LOC101098453 – GNAS complex locus in Felis catus [A0A5F5XH68]

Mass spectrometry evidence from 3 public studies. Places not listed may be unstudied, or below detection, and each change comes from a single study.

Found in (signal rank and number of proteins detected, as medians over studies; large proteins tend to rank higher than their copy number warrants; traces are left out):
- adipose tissue  #34 of 350 (1 study)
- connective tissue  #190 of 1800 (1 study)
- oocytes  #400 of 3200 (1 study)
- skeletal muscle  #520 of 2100 (1 study)
- heart  #370 of 530 (1 study)